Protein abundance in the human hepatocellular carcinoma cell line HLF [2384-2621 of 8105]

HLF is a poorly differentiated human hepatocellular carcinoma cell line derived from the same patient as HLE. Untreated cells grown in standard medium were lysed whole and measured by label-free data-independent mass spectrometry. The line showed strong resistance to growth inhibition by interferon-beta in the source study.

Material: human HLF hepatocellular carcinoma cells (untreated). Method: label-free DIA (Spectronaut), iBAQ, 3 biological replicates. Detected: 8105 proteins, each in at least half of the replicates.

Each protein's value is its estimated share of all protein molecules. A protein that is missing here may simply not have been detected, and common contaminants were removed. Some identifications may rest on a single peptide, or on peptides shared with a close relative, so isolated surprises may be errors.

E3 ubiquitin-protein ligase UHRF1 (UHRF1): 28 ppm; Rho-associated protein kinase 2 (ROCK2): 28 ppm; Stromal cell-derived factor 2-like protein 1 (SDF2L1): 28 ppm; Phosphatidylinositol 5-phosphate 4-kinase type-2 alpha (PIP4K2A): 28 ppm; NIF3-like protein 1 (NIF3L1): 28 ppm; COMM domain-containing protein 3 (COMMD3): 28 ppm; LIM domain and actin-binding protein 1 (LIMA1): 28 ppm; UDP-glucose:glycoprotein glucosyltransferase 1 (UGGT1): 28 ppm; Splicing regulatory glutamine/lysine-rich protein 1 (SREK1): 28 ppm; SURP and G-patch domain-containing protein 2 (SUGP2): 28 ppm; Lipid droplet-regulating VLDL assembly factor AUP1 (AUP1): 28 ppm; Transcription initiation factor IIB (GTF2B): 28 ppm; THO complex subunit 3 (THOC3): 28 ppm; Nucleolar GTP-binding protein 2 (GNL2): 28 ppm; Actin-binding LIM protein 1 (ABLIM1): 28 ppm; Vacuolar protein sorting-associated protein 28 homolog (VPS28): 28 ppm; Runt-related transcription factor 2 (RUNX2): 28 ppm; Adenylyltransferase and sulfurtransferase MOCS3 (MOCS3): 28 ppm; THUMP domain-containing protein 1 (THUMPD1): 28 ppm; Histone deacetylase 2 (HDAC2): 28 ppm; Haloacid dehalogenase-like hydrolase domain-containing 5 (HDHD5): 28 ppm; 3-ketoacyl-CoA thiolase, peroxisomal (ACAA1): 28 ppm; Vesicle transport protein GOT1B (GOLT1B): 28 ppm; Solute carrier family 2, facilitated glucose transporter member 1 (SLC2A1): 28 ppm; Quinone oxidoreductase-like protein 1 (CRYZL1): 27 ppm; M-phase phosphoprotein 6 (MPHOSPH6): 27 ppm.
Exportin-T (XPOT): 27 ppm; Exosome complex component RRP40 (EXOSC3): 27 ppm; Peptidylprolyl isomerase domain and WD repeat-containing protein 1 (PPWD1): 27 ppm; Breast cancer anti-estrogen resistance protein 1 (BCAR1): 27 ppm; E3 ubiquitin-protein ligase HUWE1 (HUWE1): 27 ppm; CD63 antigen (CD63): 27 ppm; Mevalonate kinase (MVK): 27 ppm; Serine/threonine-protein kinase N2 (PKN2): 27 ppm; Golgi-specific brefeldin A-resistance guanine nucleotide exchange factor 1 (GBF1): 27 ppm; CGG triplet repeat-binding protein 1 (CGGBP1): 27 ppm; Nuclear pore complex protein Nup50 (NUP50): 27 ppm; Exocyst complex component 7 (EXOC7): 27 ppm; Syntaxin-12 (STX12): 27 ppm; cAMP-dependent protein kinase catalytic subunit alpha (PRKACA): 27 ppm; WD repeat-containing protein 36 (WDR36): 27 ppm; Ubiquitin-conjugating enzyme E2 G1 (UBE2G1): 27 ppm; Discoidin, CUB and LCCL domain-containing protein 2 (DCBLD2): 27 ppm; Egl nine homolog 1 (EGLN1): 27 ppm; Striatin (STRN): 27 ppm; CDGSH iron-sulfur domain-containing protein 1 (CISD1): 27 ppm; Interferon-induced transmembrane protein 3 (IFITM3): 27 ppm; DNA replication complex GINS protein SLD5 (GINS4): 27 ppm; Small ribosomal subunit protein uS9m (MRPS9): 27 ppm; Alpha-parvin (PARVA): 27 ppm; U3 small nucleolar RNA-associated protein 15 homolog (UTP15): 27 ppm; Sulfiredoxin-1 (SRXN1): 27 ppm.
Rho GTPase-activating protein 18 (ARHGAP18): 27 ppm; Cell division cycle and apoptosis regulator protein 1 (CCAR1): 27 ppm; Large ribosomal subunit protein mL40 (MRPL40): 27 ppm; Flotillin-1 (FLOT1): 27 ppm; Protein LTV1 homolog (LTV1): 27 ppm; Pumilio homolog 3 (PUM3): 27 ppm; Smoothelin (SMTN): 27 ppm; Nucleolar protein 14 (NOP14): 27 ppm; Zinc finger CCCH domain-containing protein 14 (ZC3H14): 27 ppm; Hydroxymethylglutaryl-CoA synthase, mitochondrial (HMGCS2): 27 ppm; Arfaptin-2 (ARFIP2): 27 ppm; Guanine nucleotide exchange factor VAV2 (VAV2): 27 ppm; Mortality factor 4-like protein 2 (MORF4L2): 26 ppm; Cyclin-dependent kinase 4 (CDK4): 26 ppm; Mortality factor 4-like protein 1 (MORF4L1): 26 ppm; PAX3- and PAX7-binding protein 1 (PAXBP1): 26 ppm; Hexokinase-2 (HK2): 26 ppm; Methylated-DNA--protein-cysteine methyltransferase (MGMT): 26 ppm; Probable N-acetyltransferase 14 (NAT14): 26 ppm; Small ribosomal subunit protein uS15m (MRPS15): 26 ppm; Protein-lysine N-trimethyltransferase SMYD5 (SMYD5): 26 ppm; V-type proton ATPase subunit D (ATP6V1D): 26 ppm; Nucleoporin NDC1 (NDC1): 26 ppm; Aspartyl/asparaginyl beta-hydroxylase (ASPH): 26 ppm; Ribulose-phosphate 3-epimerase (RPE): 26 ppm; Protein phosphatase 1F (PPM1F): 26 ppm.
Mitochondrial fission process protein 1 (MTFP1): 26 ppm; ATP-dependent clpX-like chaperone, mitochondrial (CLPX): 26 ppm; Oxysterol-binding protein 1 (OSBP): 26 ppm; 5'-AMP-activated protein kinase subunit gamma-1 (PRKAG1): 26 ppm; Elongator complex protein 3 (ELP3): 26 ppm; NmrA-like family domain-containing protein 1 (NMRAL1): 26 ppm; CAP-Gly domain-containing linker protein 1 (CLIP1): 26 ppm; Nuclear pore complex protein Nup214 (NUP214): 26 ppm; Serine/threonine-protein phosphatase 4 regulatory subunit 1 (PPP4R1): 26 ppm; Large ribosomal subunit protein mL46 (MRPL46): 26 ppm; Reticulon-3 (RTN3): 26 ppm; EKC/KEOPS complex subunit TPRKB (TPRKB): 26 ppm; Vitamin K epoxide reductase complex subunit 1-like protein 1 (VKORC1L1): 26 ppm; Cell division cycle protein 27 homolog (CDC27): 26 ppm; Actin-related protein 10 (ACTR10): 26 ppm; Methyl-CpG-binding domain protein 1 (MBD1): 26 ppm; V-type proton ATPase subunit S1 (ATP6AP1): 26 ppm; Nuclear pore complex protein Nup107 (NUP107): 26 ppm; Serine/threonine-protein kinase PAK 1 (PAK1): 26 ppm; U6 snRNA-associated Sm-like protein LSm5 (LSM5): 26 ppm; Secretory carrier-associated membrane protein 4 (SCAMP4): 26 ppm; Cysteine-rich protein 2 (CRIP2): 26 ppm; Heme-binding protein 2 (HEBP2): 26 ppm; Calcium/calmodulin-dependent protein kinase type IV (CAMK4): 26 ppm; Nucleolar complex protein 4 homolog (NOC4L): 26 ppm; Large neutral amino acids transporter small subunit 1 (SLC7A5): 26 ppm.
Magnesium-dependent phosphatase 1 (MDP1): 26 ppm; Trafficking protein particle complex subunit 5 (TRAPPC5): 26 ppm; CB1 cannabinoid receptor-interacting protein 1 (CNRIP1): 26 ppm; NFATC2-interacting protein (NFATC2IP): 26 ppm; EGF-like repeat and discoidin I-like domain-containing protein 3 (EDIL3): 26 ppm; RNA-binding motif, single-stranded-interacting protein 2 (RBMS2): 26 ppm; SH2 domain-containing protein 4A (SH2D4A): 26 ppm; Methyltransferase HEMK2 (HEMK2): 26 ppm; Autophagy-related protein 16-1 (ATG16L1): 26 ppm; EKC/KEOPS complex subunit TP53RK (TP53RK): 26 ppm; Serine/threonine-protein phosphatase 6 regulatory subunit 3 (PPP6R3): 26 ppm; Transcription elongation factor A protein-like 4 (TCEAL4): 26 ppm; Sorting nexin-27 (SNX27): 26 ppm; NADH dehydrogenase [ubiquinone] 1 beta subcomplex subunit 6 (NDUFB6): 26 ppm; Protein transport protein Sec61 subunit alpha isoform 1 (SEC61A1): 26 ppm; Bifunctional 3'-phosphoadenosine 5'-phosphosulfate synthase 2 (PAPSS2): 26 ppm; Glutaredoxin-1 (GLRX): 25 ppm; Nuclear pore complex protein Nup133 (NUP133): 25 ppm; Tether containing UBX domain for GLUT4 (ASPSCR1): 25 ppm; Uncharacterized protein FLJ45252 (Q6ZSR9): 25 ppm; Coiled-coil domain-containing protein 106 (CCDC106): 25 ppm; Plastin-1 (PLS1): 25 ppm; Isovaleryl-CoA dehydrogenase, mitochondrial (IVD): 25 ppm; NAD(P)H oxidoreductase RTN4IP1, mitochondrial (RTN4IP1): 25 ppm; Cap-specific mRNA (nucleoside-2'-O-)-methyltransferase 1 (CMTR1): 25 ppm; Syntaxin-3 (STX3): 25 ppm.
Unconventional myosin-Ib (MYO1B): 25 ppm; ADP-ribosylation factor GTPase-activating protein 3 (ARFGAP3): 25 ppm; Translational activator of cytochrome c oxidase 1 (TACO1): 25 ppm; RNA-binding protein 34 (RBM34): 25 ppm; ER membrane protein complex subunit 5 (MMGT1): 25 ppm; Nuclear pore complex protein Nup88 (NUP88): 25 ppm; DNA replication complex GINS protein PSF2 (GINS2): 25 ppm; Nexilin (NEXN): 25 ppm; Ras-related protein Rab-22A (RAB22A): 25 ppm; Integrin alpha-5 (ITGA5): 25 ppm; Exosome complex component RRP46 (EXOSC5): 25 ppm; PITH domain-containing protein 1 (PITHD1): 25 ppm; Protein kish-A (TMEM167A): 25 ppm; Pleckstrin homology-like domain family A member 2 (PHLDA2): 25 ppm; Male-enhanced antigen 1 (MEA1): 25 ppm; ELMO domain-containing protein 2 (ELMOD2): 25 ppm; NADH dehydrogenase [ubiquinone] iron-sulfur protein 7, mitochondrial (NDUFS7): 25 ppm; Nuclear pore complex protein Nup98-Nup96 (NUP98): 25 ppm; E3 ubiquitin-protein ligase Midline-1 (MID1): 25 ppm; Triokinase/FMN cyclase (TKFC): 25 ppm; Gamma-taxilin (TXLNG): 25 ppm; Sperm-associated antigen 7 (SPAG7): 25 ppm; Armadillo repeat-containing protein 6 (ARMC6): 25 ppm; Gem-associated protein 5 (GEMIN5): 25 ppm; Myeloid leukemia factor 2 (MLF2): 25 ppm; Small ribosomal subunit protein mS39 (PTCD3): 25 ppm.
E3 ubiquitin-protein ligase AMFR (AMFR): 25 ppm; Mitochondrial import inner membrane translocase subunit Tim10 (TIMM10): 25 ppm; Heat shock 70 kDa protein 4L (HSPA4L): 25 ppm; Protein eva-1 homolog A (EVA1A): 25 ppm; Ribonuclease P protein subunit p30 (RPP30): 25 ppm; Large ribosomal subunit protein uL1m (MRPL1): 25 ppm; Translin-associated protein X (TSNAX): 24 ppm; V-type proton ATPase 116 kDa subunit a 1 (ATP6V0A1): 24 ppm; Oxaloacetate tautomerase FAHD2A, mitochondrial (FAHD2A): 24 ppm; Protein FAM136A (FAM136A): 24 ppm; Lysosomal Pro-X carboxypeptidase (PRCP): 24 ppm; Fructose-bisphosphate aldolase B (ALDOB): 24 ppm, detected in 2 of 3; Large ribosomal subunit protein bL27m (MRPL27): 24 ppm; Autophagy protein 5 (ATG5): 24 ppm; ATP-dependent RNA helicase DDX24 (DDX24): 24 ppm; Pyruvate dehydrogenase protein X component, mitochondrial (PDHX): 24 ppm; Vesicle transport through interaction with t-SNAREs homolog 1B (VTI1B): 24 ppm; Protein LSM14 homolog B (LSM14B): 24 ppm; Uracil-DNA glycosylase (UNG): 24 ppm; Nucleoporin p58/p45 (NUP58): 24 ppm; Ras-related protein Rab-3D (RAB3D): 24 ppm; FAST kinase domain-containing protein 4 (TBRG4): 24 ppm; TP53-binding protein 1 (TP53BP1): 24 ppm; Large ribosomal subunit protein mL44 (MRPL44): 24 ppm; Dual specificity mitogen-activated protein kinase kinase 1 (MAP2K1): 24 ppm; RNA-binding protein 7 (RBM7): 24 ppm.
DNA ligase 1 (LIG1): 24 ppm; Ankyrin repeat and KH domain-containing protein 1 (ANKHD1): 24 ppm; N-alpha-acetyltransferase 40 (NAA40): 24 ppm; Cytosolic purine 5'-nucleotidase (NT5C2): 24 ppm; DNA-directed RNA polymerase II subunit RPB7 (POLR2G): 24 ppm; Probable cytosolic iron-sulfur protein assembly protein CIAO1 (CIAO1): 24 ppm; Tight junction protein 1 (TJP1): 24 ppm; Rho GTPase-activating protein 29 (ARHGAP29): 24 ppm; Glycogen synthase kinase-3 beta (GSK3B): 24 ppm; Lysozyme C (LYZ): 24 ppm; Cytochrome b-c1 complex subunit 6, mitochondrial (UQCRH): 24 ppm; Epidermal growth factor receptor substrate 15-like 1 (EPS15L1): 24 ppm; Bridging integrator 3 (BIN3): 24 ppm; Exosome complex exonuclease RRP44 (DIS3): 24 ppm; PSME3-interacting protein (PSME3IP1): 24 ppm; Serine/threonine-protein phosphatase 2A 56 kDa regulatory subunit gamma isoform (PPP2R5C): 24 ppm; Membrane-bound acylglycerophosphatidylinositol O-acyltransferase MBOAT7 (MBOAT7): 24 ppm; Tensin-3 (TNS3): 24 ppm; Ribonucleases P/MRP protein subunit POP1 (POP1): 24 ppm; Methylmalonyl-CoA mutase, mitochondrial (MMUT): 24 ppm; CCR4-NOT transcription complex subunit 1 (CNOT1): 24 ppm; Microfibrillar-associated protein 1 (MFAP1): 24 ppm; Acyl carrier protein, mitochondrial (NDUFAB1): 24 ppm; Protein bicaudal C homolog 1 (BICC1): 24 ppm; tRNA (adenine(58)-N(1))-methyltransferase catalytic subunit TRMT61A (TRMT61A): 24 ppm; Serum response factor-binding protein 1 (SRFBP1): 24 ppm.
Sphingolipid delta(4)-desaturase DES1 (DEGS1): 24 ppm; SH2/SH3 adapter protein NCK1 (NCK1): 24 ppm; Rac GTPase-activating protein 1 (RACGAP1): 24 ppm; COX assembly mitochondrial protein 2 homolog (CMC2): 24 ppm; Protein transport protein Sec61 subunit alpha isoform 2 (SEC61A2): 24 ppm; DNA primase large subunit (PRIM2): 24 ppm; Nuclear receptor 2C2-associated protein (NR2C2AP): 24 ppm; GPI-anchor transamidase component PIGT (PIGT): 24 ppm; N-acylneuraminate cytidylyltransferase (CMAS): 24 ppm; Protein PRRC2A (PRRC2A): 24 ppm; Phosphorylated adapter RNA export protein (PHAX): 23 ppm; FAS-associated death domain protein (FADD): 23 ppm; Signal peptidase complex catalytic subunit SEC11C (SEC11C): 23 ppm; Acyl-CoA (8-3)-desaturase (FADS1): 23 ppm; Gem-associated protein 6 (GEMIN6): 23 ppm; Deoxynucleotidyltransferase terminal-interacting protein 2 (DNTTIP2): 23 ppm; Very long chain fatty acid elongase 5 (ELOVL5): 23 ppm; Sentrin-specific protease 3 (SENP3): 23 ppm; FLYWCH family member 2 (FLYWCH2): 23 ppm; F-box only protein 7 (FBXO7): 23 ppm; ATP-dependent Clp protease proteolytic subunit, mitochondrial (CLPP): 23 ppm; Eukaryotic translation initiation factor 2 subunit 3B (EIF2S3B): 23 ppm; Protein FAM162A (FAM162A): 23 ppm; Mitochondrial import receptor subunit TOM5 homolog (TOMM5): 23 ppm; Peptidyl-prolyl cis-trans isomerase FKBP14 (FKBP14): 23 ppm; Vinexin (SORBS3): 23 ppm.
PALM2-AKAP2 fusion protein (PALM2AKAP2): 23 ppm; Uncharacterized protein C6orf132 (C6orf132): 23 ppm; Dynactin subunit 6 (DCTN6): 23 ppm; Proteasome assembly chaperone 4 (PSMG4): 23 ppm.